== Venom proteome of the rhinoceros viper (Bitis nasicornis) ==

Lyophilized venom pooled from several rhinoceros vipers, a forest-dwelling African viper, was digested with trypsin and analysed by label-free LC-MS/MS. Few protein sequences exist for this species, so peptides were matched against all snake sequences in UniProt and most identifications carry names from Bitis gabonica and other relatives.

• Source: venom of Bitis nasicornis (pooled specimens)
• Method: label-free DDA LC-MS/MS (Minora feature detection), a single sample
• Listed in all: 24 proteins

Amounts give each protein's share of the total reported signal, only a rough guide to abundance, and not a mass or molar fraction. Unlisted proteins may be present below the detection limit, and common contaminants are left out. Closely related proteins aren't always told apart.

Id	Protein	Amount (%)
Q6T271	Zinc metalloproteinase/disintegrin	22
Q6T6T2	Disintegrin gabonin-2	14
I7JX23	C-type lectin like protein 3	7.7
Q6T270	Metalloprotease 3	4.8
Q4QT06	Metalloproteinase MP-2	4.5
Q6T6T4	Bitiscystatin	4.4
P86497	Snake venom serine protease rhinocerase	4.1
rhinocerase	Snake venom serine protease homolog rhinocerase 2	3.4
Q6T6S5	Kunitz-type serine protease inhibitor bitisilin-2	2.5
ap-A	Glutamyl aminopeptidase	2.5
Q6T6S6	Metalloprotease 2	1.7
Q4JCR9	Disintegrin isoform Dc-1	1.5
P83906	Vascular endothelial growth factor A	0.96
I7JA31	C-type lectin like protein 4	0.88
I7JUQ0	Snaclec rhinocetin subunit alpha	0.82
Q6T6T5	Kunitz-type serine protease inhibitor bitisilin-1	0.65
I7ICN3	Snaclec rhinocetin subunit beta	0.54
Q6T7B7	C-type lectin 1	0.18
Q6T6T1	Nerve growth factor	0.13
Q6T7B5	Snaclec 3	0.09
Q6T6T3	Disintegrin gabonin-1	0.037
Q6X5T3	Snaclec 5	0.018
Q6T269	Kunitz-type serine protease inhibitor bitisilin-3	0.0066
Q6T627	L-amino-acid oxidase	0.0054

A metalloproteinase/disintegrin and the disintegrin gabonin-2 dominate, followed by C-type lectin-like proteins, further metalloproteinases, bitiscystatin and serine proteases. No phospholipase A2 entry appears among the listed proteins, which may reflect gaps in the sequence database as much as the venom itself.